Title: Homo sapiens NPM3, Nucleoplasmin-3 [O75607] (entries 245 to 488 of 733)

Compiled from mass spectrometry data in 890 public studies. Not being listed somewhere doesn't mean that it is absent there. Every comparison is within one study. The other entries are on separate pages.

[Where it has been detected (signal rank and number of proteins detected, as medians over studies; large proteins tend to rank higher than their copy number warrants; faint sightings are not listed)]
- BeWo b30 cells: no. 1600 of 4000 (1 study)
- HFF-1 cells: no. 1900 of 5400 (3 studies, 1100 to 2300)
- peripheral blood leukemia cells: no. 2000 of 5600 (3 studies, 1900 to 2300)
- choroid plexus organoids: no. 2100 of 6300 (1 study)
- MDA-MB-231 cells: no. 1800 of 4900 (25 studies, middle half 1300 to 2200)
- NB1 cells: no. 2400 of 8300 (2 studies, 870 to 3900)
- neural progenitor cells: no. 2300 of 7300 (3 studies, 1700 to 3800)
- THP-1 cells: no. 2000 of 5500 (14 studies, middle half 1700 to 2600)
- NT2-D1 cells: no. 1900 of 4800 (1 study)
- H1944 cells: no. 1400 of 2700 (1 study)
- HK-2 cells: no. 1800 of 4600 (2 studies, 1400 to 2200)
- PEO1 cells: no. 2200 of 6300 (1 study)
- A549 cells (Homo sapiens with Influenza A virus): no. 2300 of 7100 (4 studies, 1000 to 5800)
- ACH-3P cells: no. 1400 of 2600 (1 study)
- A549 cells (Homo sapiens with Severe acute respiratory syndrome coronavirus 2): no. 1700 of 4100 (4 studies, 1100 to 3300)
- MUTZ-3 cells: no. 1800 of 4200 (1 study)
- 293T cells (Homo sapiens with Severe acute respiratory syndrome coronavirus 2): no. 2400 of 7600 (1 study)
- organotypic epidermis: no. 2300 of 6700 (1 study)
- H1792 cells: no. 1500 of 2900 (1 study)
- acute myeloid leukemia cells: no. 1800 of 4300 (1 study)
- articular chondrocytes: no. 2400 of 7200 (1 study)
- SiHa cells (Homo sapiens with Human papillomavirus type 16): no. 1800 of 3900 (1 study)
- SK-N-SH cells: no. 1600 of 3300 (1 study)
- DKFZ-BT40 cells: no. 2100 of 5600 (1 study)
- mesenchymal stem cells: no. 2200 of 6300 (3 studies, 1400 to 2900)
- HPAC cells: no. 2200 of 6100 (1 study)
- AML blasts: no. 2200 of 5800 (2 studies, 2100 to 2200)
- HBLAK cells: no. 1400 of 2400 (1 study)
- SK-N-SH cells (Homo sapiens with West Nile virus): no. 1600 of 3200 (1 study)
- skeletal muscle myotubes: no. 1700 of 3400 (2 studies, 1300 to 2000)
- iPSC-derived neurons: no. 2400 of 6800 (6 studies, 1100 to 4600)
- pancreatic cancer cell lines: no. 1700 of 3500 (1 study)
- U-87 MG cells: no. 2500 of 7400 (3 studies, 1700 to 3700)
- 92-1 cells: no. 1600 of 2900 (1 study)
- H1688 cells: no. 1400 of 2200 (1 study)
- NCH82 cells: no. 1500 of 2600 (1 study)
- SKOV3-IP1 cells: no. 2300 of 6300 (1 study)
- LS180 cells: no. 3000 of 11000 (1 study)
- KM12C cells: no. 2400 of 6800 (1 study)
- lymphoblastoid cells: no. 1800 of 3600 (2 studies, 970 to 2500)
- U251 cells: no. 2200 of 5400 (3 studies, 1600 to 4200)
- CFPAC-1 cells: no. 1300 of 2100 (1 study)
- SK-N-SH cells (Homo sapiens with Severe acute respiratory syndrome coronavirus 2): no. 2000 of 4600 (1 study)
- QH cells: no. 1800 of 3500 (1 study)
- WM-266-4 cells: no. 1500 of 2500 (1 study)
- microglia: no. 2500 of 7200 (1 study)
- SW1710 cells: no. 1500 of 2500 (1 study)
- ML-2 cells: no. 2300 of 5800 (1 study)
- internal thoracic artery endothelial cells: no. 1600 of 3000 (1 study)
- Flp-In 293 cells: no. 2600 of 7700 (1 study)
- BJ-5ta cells: no. 2400 of 6400 (1 study)
- valve interstitial cells: no. 2600 of 7600 (1 study)
- KM12SM cells: no. 2500 of 6700 (1 study)
- NBL-S cells: no. 1900 of 3900 (1 study)
- LN-18 cells: no. 1400 of 2300 (1 study)
- HepAD38 cells: no. 2000 of 4400 (1 study)
- endothelial colony forming cells: no. 2800 of 8300 (1 study)
- SNU-C5 cells (Homo sapiens with Escherichia coli): no. 2900 of 9100 (1 study)
- SK-MEL-147 cells: no. 2700 of 8000 (1 study)
- SeAx cells: no. 1800 of 3500 (1 study)
- SK-N-SH cells (Homo sapiens with Japanese encephalitis virus): no. 1700 of 3200 (1 study)
- HFF-1 cells (Homo sapiens with Human betaherpesvirus 5): no. 2200 of 5100 (1 study)
- Capan-2 cells: no. 1500 of 2300 (2 studies)
- SNU-C5 cells: no. 2800 of 8000 (1 study)
- neural stem cell spheroids: no. 1600 of 2600 (1 study)
- CD4+ T cells: no. 2700 of 7700 (3 studies, 450 to 3200)
- NCI-H1975 cells: no. 2300 of 5500 (2 studies, 1700 to 3000)
- LN-229 cells: no. 1700 of 2900 (1 study)
- Ishikawa cells: no. 2300 of 5400 (2 studies, 1700 to 2900)
- amniotic fluid cells: no. 1600 of 2700 (1 study)
- enteroids: no. 2500 of 6300 (1 study)
- trophectoderm stem cells: no. 1700 of 3000 (1 study)
- Hs 766T cells: no. 1400 of 2100 (1 study)
- ovarian tumor: no. 2700 of 7300 (3 studies, 2400 to 2800)
- cytotrophoblast progenitor cells: no. 1700 of 2900 (1 study)
- OMM2.3 cells: no. 1800 of 3300 (1 study)
- LX-2 cells: no. 2700 of 7300 (2 studies, 1900 to 3500)
- Caco-2 cells: no. 2400 of 5700 (4 studies, 680 to 4300)
- PC-3 cells: no. 2400 of 5800 (8 studies, middle half 1800 to 2900)
- colorectal tumor: no. 2600 of 6600 (2 studies, 2000 to 3200)
- H226 cells: no. 1800 of 3100 (1 study)
- 786-O cells: no. 1500 of 2200 (1 study)
- SH-SY5Y cells: no. 2700 of 7300 (12 studies, middle half 1500 to 4000)
- HSMM-C3 cells: no. 2100 of 4100 (1 study)
- NCI-H838 cells: no. 1800 of 3100 (1 study)
- kidney organoids: no. 2000 of 3800 (2 studies, 1500 to 2500)
- SU.86.86 cells: no. 2900 of 7900 (1 study)
- RPTEC/TERT1 cells: no. 1700 of 2700 (1 study)
- SK-MEL-28 cells: no. 2700 of 7000 (2 studies, 1700 to 3700)
- CD34+ hematopoietic stem/progenitor cells: no. 2700 of 7000 (1 study)
- 1321N1 cells: no. 3400 of 11000 (1 study)
- HPNE cells: no. 2300 of 4900 (1 study)
- cerebral organoids: no. 2600 of 6500 (6 studies, 920 to 4200)
- imBMEP-A cells: no. 2000 of 3500 (1 study)
- UPMM3 cells: no. 1900 of 3200 (1 study)
- VCaP cells: no. 2600 of 6300 (2 studies, 1500 to 3700)
- melanoma cells: no. 2600 of 6100 (2 studies, 2300 to 2900)
- peripheral blood AML blasts: no. 2500 of 5500 (1 study)
- breast cell lines: no. 1600 of 2300 (1 study)
- bronchial epithelial cells (Homo sapiens with Severe acute respiratory syndrome-related coronavirus): no. 2500 of 5400 (1 study)
- T cells: no. 2200 of 4200 (4 studies, 1600 to 3500)
- A549-hACE2 cells (Homo sapiens with Severe acute respiratory syndrome coronavirus 2): no. 2700 of 6700 (1 study)
- skin fibroblasts: no. 2100 of 3800 (5 studies, 1400 to 2800)
- A549-hACE2 cells: no. 2700 of 6700 (1 study)
- PL45 cells: no. 1700 of 2500 (1 study)
- jejunal mucosa: no. 2700 of 6400 (1 study)
- diffuse intrinsic pontine glioma cells: no. 2000 of 3300 (1 study)
- NIH:OVCAR-3 cells: no. 2400 of 4900 (1 study)
- cardiac fibroblasts: no. 2100 of 3900 (1 study)
- OVCAR-8 cells: no. 2700 of 6300 (2 studies, 1400 to 4000)
- brain organoids (Homo sapiens with Oropouche virus): no. 2500 of 5200 (1 study)
- iPSC-derived myoblasts: no. 2600 of 5700 (1 study)
- Huh7 cells (Homo sapiens with Severe acute respiratory syndrome coronavirus 2): no. 2600 of 5900 (2 studies, 2500 to 2800)
- brainstem organoids: no. 1900 of 3000 (1 study)
- SF188 cells: no. 1800 of 2800 (1 study)
- cholangiocytes: no. 3000 of 7500 (1 study)
- Caco-2 cells (Homo sapiens with Severe acute respiratory syndrome coronavirus 2): no. 2400 of 4900 (3 studies, 2000 to 4200)
- SNU-423 cells: no. 2800 of 6600 (1 study)
- hESC-derived organoids: no. 2900 of 7200 (1 study)
- double-positive cells: no. 2700 of 5800 (1 study)
- aortic endothelial cells: no. 3200 of 8600 (1 study)
- Calu-3 cells (Homo sapiens with Severe acute respiratory syndrome coronavirus 2): no. 3000 of 7400 (4 studies, 1900 to 4400)
- pericytes (Homo sapiens with Human immunodeficiency virus 1 with Severe acute respiratory syndrome coronavirus 2): no. 2800 of 6500 (1 study)
- cancer cell lines: no. 2900 of 6900 (2 studies, 2700 to 3100)
- brain microvascular endothelial cells: no. 2500 of 4900 (5 studies, 1500 to 3100)
- monocyte-derived macrophages: no. 2800 of 6300 (2 studies, 2500 to 3100)
- MCF7-TR cells: no. 2000 of 3100 (1 study)
- colorectal cancer organoids: no. 2800 of 6300 (2 studies, 2600 to 3000)
- pericytes (Homo sapiens with Severe acute respiratory syndrome coronavirus 2): no. 2900 of 6500 (1 study)
- aortic smooth muscle cells: no. 2600 of 5300 (1 study)
- UPMD2 cells: no. 2000 of 3200 (1 study)
- luminal progenitor cells: no. 2700 of 5800 (1 study)
- neurons: no. 2700 of 5800 (1 study)
- tonsil: no. 2500 of 5000 (1 study)
- A549 cells (Homo sapiens with Human adenovirus C serotype 5): no. 2700 of 5600 (1 study)
- DKFZ-BT66 cells: no. 2700 of 5700 (1 study)
- stratum corneum: no. 2200 of 3500 (1 study)
- cardiac organoids: no. 3000 of 6600 (1 study)
- bronchial epithelial cells (Homo sapiens with Severe acute respiratory syndrome coronavirus 2): no. 2700 of 5400 (1 study)
- brain endothelial cells: no. 3400 of 8500 (1 study)
- iPSC-derived podocytes: no. 2200 of 3400 (1 study)
- hematopoietic stem cells: no. 2200 of 3500 (1 study)
- endothelial cells: no. 2400 of 4300 (1 study)
- bone marrow plasma cells: no. 2600 of 4900 (2 studies, 2000 to 3300)
- dental pulp stem cells: no. 2500 of 4400 (1 study)
- A673 cells: no. 2900 of 5900 (2 studies, 2800 to 3000)
- astrocytes (Homo sapiens with Human immunodeficiency virus 1 with Severe acute respiratory syndrome coronavirus 2): no. 2800 of 5600 (1 study)
- granulosa cells: no. 2600 of 4600 (1 study)
- intestinal epithelial cell monolayers: no. 2800 of 5500 (1 study)
- neuroblastoma cells: no. 2400 of 3800 (1 study)
- LNCaP AI cells: no. 3100 of 6700 (1 study)
- GAMG cells: no. 3200 of 7000 (2 studies, 2600 to 3700)
- SET-2 cells: no. 2900 of 5900 (1 study)
- tumor pericytes: no. 2900 of 5600 (1 study)
- AML cells: no. 2900 of 5800 (4 studies, 1100 to 3900)
- medulloblastoma: no. 3200 of 7200 (1 study)
- iPSC-derived midbrain dopaminergic neurons: no. 3100 of 6800 (2 studies, 2700 to 3600)
- fibroblasts: no. 3300 of 7300 (3 studies, 1300 to 4800)
- low-grade serous ovarian cancer cells: no. 2200 of 3400 (1 study)
- cardiac microtissue: no. 2200 of 3300 (1 study)
- differentiated neural progenitor cells: no. 3000 of 5900 (1 study)
- urinary bladder: no. 2600 of 4600 (1 study)
- BLM cells: no. 3400 of 7700 (1 study)
- KGN cells: no. 2500 of 4100 (3 studies, 1700 to 2800)
- lung adenocarcinoma cells: no. 3300 of 7100 (2 studies, 760 to 5900)
- CaOV3 cells: no. 2800 of 5000 (1 study)
- COR-L24 cells: no. 3700 of 8500 (1 study)
- Hep3B2.1-7 cells: no. 3200 of 6600 (1 study)
- THP-1 macrophages: no. 3000 of 5500 (3 studies, 2100 to 3500)
- C-28/I2 cells: no. 2500 of 3800 (1 study)
- telencephalic organoids: no. 3100 of 5900 (1 study)
- lung tumor: no. 3100 of 5900 (2 studies, 3000 to 3200)
- Calu-3 cells: no. 3500 of 7400 (2 studies, 2800 to 4200)
- DAOY cells: no. 3100 of 5900 (2 studies, 1600 to 4700)
- PNT1A cells: no. 3000 of 5300 (1 study)
- iPSC-derived astrocytes: no. 3400 of 6800 (3 studies, 2800 to 4200)
- THP-1 cells (Homo sapiens with Semliki Forest virus): no. 2900 of 4900 (1 study)
- astrocytes (Homo sapiens with Severe acute respiratory syndrome coronavirus 2): no. 3100 of 5600 (1 study)
- patient-derived glioblastoma cells: no. 2600 of 4100 (1 study)
- 1BR3-hTERT cells: no. 3600 of 7400 (1 study)
- Huh7 cells (Homo sapiens with MERS coronavirus): no. 3400 of 6900 (1 study)
- GSC456 glioblastoma stem cells: no. 3500 of 7000 (1 study)
- HaCaT cells (Homo sapiens with Human alphaherpesvirus 1): no. 3400 of 6600 (1 study)
- breast: no. 3200 of 5900 (1 study)
- MOLT-4 cells: no. 3100 of 5600 (2 studies, 2100 to 4200)
- astrocytes: no. 2900 of 4800 (2 studies, 2400 to 3400)
- cancer-associated fibroblasts: no. 3400 of 6700 (2 studies, 2700 to 4200)
- pericytes: no. 3400 of 6500 (1 study)
- NALM-6 cells: no. 3800 of 8100 (1 study)
- Ewing sarcoma cells: no. 3600 of 7300 (1 study)
- Merkel cell carcinoma xenograft tumor (Homo sapiens with Mus musculus): no. 4400 of 11000 (1 study)
- MEL202 R625G-DEG cells: no. 3800 of 7900 (1 study)
- kidney endothelial cells: no. 4000 of 8500 (1 study)
- cardiac endothelial cells: no. 4000 of 8400 (1 study)
- KMS-34 cells: no. 3000 of 4700 (1 study)
- urothelial cells (Homo sapiens with BK polyomavirus): no. 3800 of 7500 (1 study)
- GP2d cells: no. 3500 of 6200 (1 study)
- A-498 cells: no. 3800 of 7400 (1 study)
- colon mucosa: no. 2900 of 4200 (1 study)
- LM2 cells: no. 3800 of 7100 (1 study)
- cultured breast cell line: no. 3700 of 6900 (1 study)
- bladder cancer cell lines: no. 3100 of 4900 (1 study)
- fibroblasts (Homo sapiens with human cytomegalovirus): no. 3700 of 6600 (1 study)
- lung endothelial cells: no. 4200 of 8500 (1 study)
- Burkitt lymphoma tumor: no. 3200 of 4900 (1 study)
- primary hepatocytes: no. 3300 of 5400 (2 studies, 3300 to 3400)
- induced neurons: no. 4000 of 7600 (3 studies, 2500 to 5400)
- MCF7 and T47D cells: no. 4000 of 7400 (1 study)
- HPAF-II cells: no. 3200 of 4900 (1 study)
- blood outgrowth endothelial cells: no. 4300 of 8300 (1 study)
- bone marrow mesenchymal stromal cells: no. 3600 of 5800 (1 study)
- liver spheroids: no. 3600 of 5900 (1 study)
- LGG275 astrocytoma cells: no. 3400 of 5300 (1 study)
- K029A cells: no. 3700 of 6300 (1 study)
- liver endothelial cells: no. 4300 of 8400 (1 study)
- low-grade serous ovarian carcinoma cell lines: no. 3500 of 5500 (1 study)
- urothelial cells: no. 4100 of 7500 (1 study)
- myotubes: no. 3300 of 4800 (1 study)
- MDA-MB-468 cells: no. 3900 of 6700 (3 studies, 1300 to 5300)
- AGS cells: no. 3500 of 5300 (3 studies, 3000 to 3600)
- Ewing sarcoma xenograft tumors (Homo sapiens with Mus musculus): no. 3600 of 5600 (1 study)
- A549 cells (Homo sapiens with Simian adenovirus Y25 with Severe acute respiratory syndrome coronavirus 2): no. 3900 of 6400 (1 study)
- HCCLM3 cells: no. 3800 of 5800 (1 study)
- hepatic stellate cells: no. 3900 of 6400 (1 study)
- foreskin fibroblasts: no. 4700 of 9000 (1 study)
- patient-derived tumoroids: no. 4000 of 6600 (1 study)
- embryoid bodies: no. 4900 of 9500 (1 study)
- HFFF-TERT fibroblasts (Homo sapiens with Vaccinia virus): no. 4200 of 6900 (2 studies, 4100 to 4400)
- renal proximal tubular epithelial cells (Homo sapiens with BK polyomavirus): no. 4400 of 7500 (1 study)
- metastatic pancreatic ductal adenocarcinoma tumor: no. 4300 of 7000 (1 study)
- TT cells: no. 4600 of 8100 (1 study)
- lung: no. 5100 of 9800 (2 studies, 5000 to 5200)
- HFFF-TERT fibroblasts (Homo sapiens with human cytomegalovirus): no. 3900 of 5800 (1 study)
- synovial fibroblasts: no. 4000 of 6000 (1 study)
- SW1990 cells: no. 4400 of 7000 (1 study)
- jejunal enterocytes: no. 4100 of 6200 (1 study)
- ovarian clear cell carcinoma cells: no. 4200 of 6100 (1 study)
- renal proximal tubular epithelial cells: no. 4600 of 7500 (1 study)
- BT-549 cells: no. 4500 of 7000 (1 study)
- kidney tubular epithelial cells: no. 5200 of 9200 (1 study)
- fibroblasts (Homo sapiens with Murine respirovirus): no. 4700 of 7300 (1 study)
- liver sinusoidal endothelial cells: no. 4500 of 6800 (1 study)
- TEX cells: no. 4500 of 6800 (1 study)
- CD8+ CAR-T cells: no. 4400 of 6400 (1 study)